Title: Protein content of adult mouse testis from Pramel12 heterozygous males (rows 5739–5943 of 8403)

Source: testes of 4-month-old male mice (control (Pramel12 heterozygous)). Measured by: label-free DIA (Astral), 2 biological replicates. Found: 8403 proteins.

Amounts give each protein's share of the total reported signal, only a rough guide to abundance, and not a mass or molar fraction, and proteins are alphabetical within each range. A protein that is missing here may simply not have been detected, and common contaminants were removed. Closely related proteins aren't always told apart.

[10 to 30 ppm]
Aar2 Protein AAR2 homolog [Q9D2V5]
Abr Active breakpoint cluster region-related protein [Q5SSL4]
Adcy10 Adenylate cyclase type 10 [Q8C0T9]
Agtpbp1 Cytosolic carboxypeptidase 1 [Q641K1]
Ahi1 Jouberin [Q8K3E5]
Aldh1l2 Mitochondrial 10-formyltetrahydrofolate dehydrogenase [Q8K009]
Ankmy1 Ankyrin repeat and MYND domain-containing protein 1 [Q8C0W1]
Antxrl Anthrax toxin receptor-like [Q8BVM2]
Apaf1 Apoptotic protease-activating factor 1 [O88879]
Atg101 Autophagy-related protein 101 [Q9D8Z6]
Atp11a Phospholipid-transporting ATPase IH [P98197]
Atp8b3 Phospholipid-transporting ATPase IK [Q6UQ17]
Atpaf1 ATP synthase mitochondrial F1 complex assembly factor 1 [Q811I0]
Azi2 5-azacytidine-induced protein 2 [Q9QYP6]
Bak1 Bcl-2 homologous antagonist/killer [O08734]
Best1 Bestrophin-1 [O88870]
Bin1 Myc box-dependent-interacting protein 1 [O08539]
Bltp1 Bridge-like lipid transfer protein family member 1 [A2AAE1]
CA185_MOUSE Uncharacterized protein C1orf185 homolog [Q9CPZ3]
Ca3 Carbonic anhydrase 3 [P16015]
Caprin2 Caprin-2 [Q05A80]
Ccbe1 Collagen and calcium-binding EGF domain-containing protein 1 [Q3MI99]
Ccdc90b Coiled-coil domain-containing protein 90B, mitochondrial [Q8C3X2]
Ccnb1ip1 E3 ubiquitin-protein ligase CCNB1IP1 [D3Z3K2]
Cdc42bpa Serine/threonine-protein kinase MRCK alpha [Q3UU96]
Cdk4 Cyclin-dependent kinase 4 [P30285]
Cep295nl CEP295 N-terminal-like protein [Q497N6]
CO039_MOUSE Uncharacterized protein C15orf39 homolog [Q3TEI4]
Coq4 Ubiquinone biosynthesis protein COQ4 homolog, mitochondrial [Q8BGB8]
Coro7 Coronin-7 [Q9D2V7]
Csnk1g1 Casein kinase I isoform gamma-1 [Q8BTH8]
Ctbs Di-N-acetylchitobiase [Q8R242]
Cxxc1 CXXC-type zinc finger protein 1 [Q9CWW7]
Cyp4f14 Leukotriene-B4 omega-hydroxylase 3 [Q9EP75]
Cypt1 Cysteine-rich perinuclear theca protein 1 [Q8CH20]
Dcaf11 DDB1- and CUL4-associated factor 11 [Q91VU6]
Dgcr8 Microprocessor complex subunit DGCR8 [Q9EQM6]
Dhtkd1 2-oxoadipate dehydrogenase complex component E1 [A2ATU0]
Dnajc16 DnaJ homolog subfamily C member 16 [Q80TN4]
Dph1 2-(3-amino-3-carboxypropyl)histidine synthase subunit 1 [Q5NCQ5]
Dph2 2-(3-amino-3-carboxypropyl)histidine synthase subunit 2 [Q9CR25]
Ears2 Nondiscriminating glutamyl-tRNA synthetase EARS2, mitochondrial [Q9CXJ1]
Eef1akmt2 EEF1A lysine methyltransferase 2 [Q9D853]
Eif2d Eukaryotic translation initiation factor 2D [Q61211]
Eif4ebp2 Eukaryotic translation initiation factor 4E-binding protein 2 [P70445]
Elovl2 Very long chain fatty acid elongase 2 [Q9JLJ4]
Elovl5 Very long chain fatty acid elongase 5 [Q8BHI7]
Erich6 Glutamate-rich protein 6 [D3Z6S9]
F10 Coagulation factor X [O88947]
Fa2h Fatty acid 2-hydroxylase [Q5MPP0]
Fam120b Constitutive coactivator of peroxisome proliferator-activated receptor gamma [Q6RI63]
Fam178b Protein FAM178B [Q24JP3]
Fam89b Leucine repeat adapter protein 25 [Q9QUI1]
Fancd2 Fanconi anemia group D2 protein homolog [Q80V62]
Fars2 Phenylalanine--tRNA ligase, mitochondrial [Q99M01]
Fmo1 Flavin-containing monooxygenase 1 [P50285]
Fsd1 Fibronectin type III and SPRY domain-containing protein 1 [Q7TPM6]
Fto Alpha-ketoglutarate-dependent dioxygenase FTO [Q8BGW1]
Fut11 GDP-fucose protein O-fucosyltransferase 4 [Q8BHC9]
Gbp7 Guanylate-binding protein 7 [Q91Z40]
Glmp Glycosylated lysosomal membrane protein [Q9JHJ3]
Gmeb2 Glucocorticoid modulatory element-binding protein 2 [P58929]
Gtf3c1 General transcription factor 3C polypeptide 1 [Q8K284]
Henmt1 Small RNA 2'-O-methyltransferase [Q8CAE2]
Hikeshi Protein Hikeshi [Q9DD02]
Hmg20a High mobility group protein 20A [Q9DC33]
Hsd17b7 3-keto-steroid reductase/17-beta-hydroxysteroid dehydrogenase 7 [O88736]
Hyls1 Centriolar and ciliogenesis-associated protein HYLS1 [Q9CXX0]
Ino80c INO80 complex subunit C [Q8BHA0]
Isy1 Pre-mRNA-splicing factor ISY1 homolog [Q69ZQ2]
Itm2c Integral membrane protein 2C [Q91VK4]
Itpr2 Inositol 1,4,5-trisphosphate-gated calcium channel ITPR2 [Q9Z329]
Jade3 Protein Jade-3 [Q6IE82]
Lmtk2 Serine/threonine-protein kinase LMTK2 [Q3TYD6]
Lrrc8c Volume-regulated anion channel subunit LRRC8C [Q8R502]
Lrrc9 Leucine-rich repeat-containing protein 9 [Q8CDN9]
Lrrd1 Leucine-rich repeat and death domain-containing protein 1 [Q8C0R9]
Lsr Lipolysis-stimulated lipoprotein receptor [Q99KG5]
Ly6c1 Lymphocyte antigen 6C1 [P0CW02]
Mad1l1 Mitotic spindle assembly checkpoint protein MAD1 [Q9WTX8]
Mark1 Serine/threonine-protein kinase MARK1 [Q8VHJ5]
Med10 Mediator of RNA polymerase II transcription subunit 10 [Q9CXU0]
Med11 Mediator of RNA polymerase II transcription subunit 11 [Q9D8C6]
Med20 Mediator of RNA polymerase II transcription subunit 20 [Q9R0X0]
Med22 Mediator of RNA polymerase II transcription subunit 22 [Q62276]
Med27 Mediator of RNA polymerase II transcription subunit 27 [Q9DB40]
Mgat4e Alpha-1,3-mannosyl-glycoprotein 4-beta-N-acetylglucosaminyltransferase-like protein MGAT4E [A6H684]
Mid1ip1 Mid1-interacting protein 1 [Q9CQ20]
Mief1 Mitochondrial dynamics protein MID51 [Q8BGV8]
Mrpl16 Large ribosomal subunit protein uL16m [Q99N93]
Mrps18b Small ribosomal subunit protein mS40 [Q99N84]
Ms4a4d Membrane-spanning 4-domains subfamily A member 4D [Q99N05]
Mtcl1 Microtubule cross-linking factor 1 [Q3UHU5]
Mtfr1 Mitochondrial fission regulator 1 [Q99MB2]
Myof Myoferlin [Q69ZN7]
Naaa N-acylethanolamine-hydrolyzing acid amidase [Q9D7V9]
Nadk NAD kinase [P58058]
Nat2 Arylamine N-acetyltransferase 2 [P50295]
Nek7 Serine/threonine-protein kinase Nek7 [Q9ES74]
Nip7 60S ribosome subunit biogenesis protein NIP7 homolog [Q9CXK8]
Nptx2 Neuronal pentraxin-2 [O70340]
Nrf1 Nuclear respiratory factor 1 [Q9WU00]
Nt5dc3 5'-nucleotidase domain-containing protein 3 [Q3UHB1]
Nudt10 Diphosphoinositol polyphosphate phosphohydrolase 3-alpha [P0C027]
Nudt15 Nucleotide triphosphate diphosphatase NUDT15 [Q8BG93]
Ociad2 OCIA domain-containing protein 2 [Q9D8W7]
Ormdl2 ORM1-like protein 2 [Q9CQZ0]
Osbpl2 Oxysterol-binding protein-related protein 2 [Q8BX94]
P4ha2 Prolyl 4-hydroxylase subunit alpha-2 [Q60716]
Papolg Poly(A) polymerase gamma [Q6PCL9]
Paxbp1 PAX3- and PAX7-binding protein 1 [P58501]
Pdlim2 PDZ and LIM domain protein 2 [Q8R1G6]
Pes1 Pescadillo homolog [Q9EQ61]
Pex19 Peroxisomal biogenesis factor 19 [Q8VCI5]
Pex26 Peroxisome assembly protein 26 [Q8BGI5]
Pex39 Peroxisomal biogenesis factor 39 [Q9D727]
Pierce2 Piercer of microtubule wall 2 protein [V9GXK1]
Pih1d2 PIH1 domain-containing protein 2 [Q8CHR9]
Pik3ip1 Phosphoinositide-3-kinase-interacting protein 1 [Q7TMJ8]
Pitpnm2 Membrane-associated phosphatidylinositol transfer protein 2 [Q6ZPQ6]
Pla2g12a Group XIIA secretory phospholipase A2 [Q9EPR2]
Plcb1 1-phosphatidylinositol 4,5-bisphosphate phosphodiesterase beta-1 [Q9Z1B3]
Plxna1 Plexin-A1 [P70206]
Pmfbp1 Polyamine-modulated factor 1-binding protein 1 [Q9WVQ0]
Pno1 RNA-binding protein PNO1 [Q9CPS7]
Poc5 Centrosomal protein POC5 [Q9DBS8]
Pom121 Nuclear envelope pore membrane protein POM 121 [Q8K3Z9]
Ppfibp2 Liprin-beta-2 [O35711]
Prkci Protein kinase C iota type [Q62074]
Prorsd1 Prolyl-tRNA synthetase associated domain-containing protein 1 [Q9D820]
Prss40 Serine protease 40 [A6H6T1]
Ptcd2 Pentatricopeptide repeat-containing protein 2, mitochondrial [Q8R3K3]
Ptgfrn Prostaglandin F2 receptor negative regulator [Q9WV91]
Pwp2 Periodic tryptophan protein 2 homolog [Q8BU03]
Pycard Apoptosis-associated speck-like protein containing a CARD [Q9EPB4]
Rasal1 RasGAP-activating-like protein 1 [Q9Z268]
Rbm33 RNA-binding protein 33 [Q9CXK9]
Rbsn Rabenosyn-5 [Q80Y56]
Rcor1 REST corepressor 1 [Q8CFE3]
Rdh13 Retinol dehydrogenase 13 [Q8CEE7]
Rhox13 Homeobox protein Rhox13 [F6YCR7]
Riox1 Ribosomal oxygenase 1 [Q9JJF3]
Rmnd5b E3 ubiquitin-protein transferase RMND5B [Q91YQ7]
Rnf139 E3 ubiquitin-protein ligase RNF139 [Q7TMV1]
Rnf167 E3 ubiquitin-protein ligase RNF167 [Q91XF4]
Rrp12 RRP12-like protein [Q6P5B0]
Scrn3 Secernin-3 [Q3TMH2]
Scyl3 Protein-associating with the carboxyl-terminal domain of ezrin [Q9DBQ7]
Senp8 Sentrin-specific protease 8 [Q9D2Z4]
Serinc1 Serine incorporator 1 [Q9QZI8]
Serpina6 Corticosteroid-binding globulin [Q06770]
Sfr1 Swi5-dependent recombination DNA repair protein 1 homolog [Q8BP27]
Skt Sickle tail protein [A2AQ25]
Slc12a7 Solute carrier family 12 member 7 [Q9WVL3]
Slc25a35 Solute carrier family 25 member 35 [Q5SWT3]
Slc26a8 Testis anion transporter 1 [Q8R0C3]
Slc44a1 Choline transporter-like protein 1 [Q6X893]
Slc9b1 Sodium/hydrogen exchanger 9B1 [Q8C0X2]
Smpdl3a Cyclic GMP-AMP phosphodiesterase SMPDL3A [P70158]
Smtn Smoothelin [Q921U8]
Spaca7 Sperm acrosome-associated protein 7 [Q9D2S4]
Spc24 Kinetochore protein Spc24 [Q9D083]
Spg21 Maspardin [Q9CQC8]
Sppl2a Signal peptide peptidase-like 2A [Q9JJF9]
Sprtn DNA-dependent metalloprotease SPRTN [G3X912]
Sqle Squalene monooxygenase [P52019]
Srek1 Splicing regulatory glutamine/lysine-rich protein 1 [Q8BZX4]
Ssbp1 Single-stranded DNA-binding protein, mitochondrial [Q9CYR0]
Ssty1 Y-linked testis-specific protein 1 [P13675]
St3gal5 Lactosylceramide alpha-2,3-sialyltransferase [O88829]
Stxbp5 Syntaxin-binding protein 5 [Q8K400]
Syf2 Pre-mRNA-splicing factor SYF2 [Q9D198]
Sytl4 Synaptotagmin-like protein 4 [Q9R0Q1]
Taf5l TAF5-like RNA polymerase II p300/CBP-associated factor-associated factor 65 kDa subunit 5L [Q91WQ5]
Taok3 Serine/threonine-protein kinase TAO3 [Q8BYC6]
Tbc1d31 TBC1 domain family member 31 [Q6NXY1]
Tcf20 Transcription factor 20 [Q9EPQ8]
Thtpa Thiamine-triphosphatase [Q8JZL3]
Timm10b Mitochondrial import inner membrane translocase subunit Tim10 B [Q9WV96]
Timmdc1 Complex I assembly factor TIMMDC1, mitochondrial [Q8BUY5]
Tlk2 Serine/threonine-protein kinase tousled-like 2 [O55047]
Tmem186 Transmembrane protein 186 [Q9CR76]
Tmem192 Transmembrane protein 192 [Q9CXT7]
Tmem259 Membralin [Q8CIV2]
Tmem35b Transmembrane protein 35B [Q3U0Y2]
Tmigd3 Transmembrane domain-containing protein TMIGD3 [G3X8R9]
Tom1l1 TOM1-like protein 1 [Q923U0]
Trappc14 Trafficking protein particle complex subunit 14 [Q3UTZ3]
Trip4 Activating signal cointegrator 1 [Q9QXN3]
Tsc2 Tuberin [Q61037]
Tsc22d4 TSC22 domain family protein 4 [Q9EQN3]
Ttll5 Tubulin polyglutamylase TTLL5 [Q8CHB8]
Tubgcp4 Gamma-tubulin complex component 4 [Q9D4F8]
Tyw1 S-adenosyl-L-methionine-dependent tRNA 4-demethylwyosine synthase TYW1 [Q8BJM7]
Uri1 Unconventional prefoldin RPB5 interactor [Q3TLD5]
Urm1 Ubiquitin-related modifier 1 [Q9D2P4]
Utp15 U3 small nucleolar RNA-associated protein 15 homolog [Q8C7V3]
Utp18 U3 small nucleolar RNA-associated protein 18 homolog [Q5SSI6]
Virma Protein virilizer homolog [A2AIV2]
Vrk2 Serine/threonine-protein kinase VRK2 [Q8BN21]
Vwa3a von Willebrand factor A domain-containing protein 3A [Q3UVV9]
Wtap Pre-mRNA-splicing regulator WTAP [Q9ER69]
Zcwpw1 Zinc finger CW-type PWWP domain protein 1 [Q6IR42]
Zfyve1 Zinc finger FYVE domain-containing protein 1 [Q810J8]
Zyg11b Protein zyg-11 homolog B [Q3UFS0]